**I79_018311 – Ribonuclease T2 in Cricetulus griseus**

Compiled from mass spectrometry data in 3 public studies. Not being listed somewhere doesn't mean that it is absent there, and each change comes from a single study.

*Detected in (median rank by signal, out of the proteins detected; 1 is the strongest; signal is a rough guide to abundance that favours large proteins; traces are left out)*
* CHO-K1 cells [rank 1800 of 5000 (2 studies, 1700 to 1900)]
* CHO-K1GS cells [rank 2700 of 4700 (1 study)]

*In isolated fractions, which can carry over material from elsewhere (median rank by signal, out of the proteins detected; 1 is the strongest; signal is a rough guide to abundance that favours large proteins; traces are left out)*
* CHO cells, culture medium [rank 78 of 1400 (1 study)]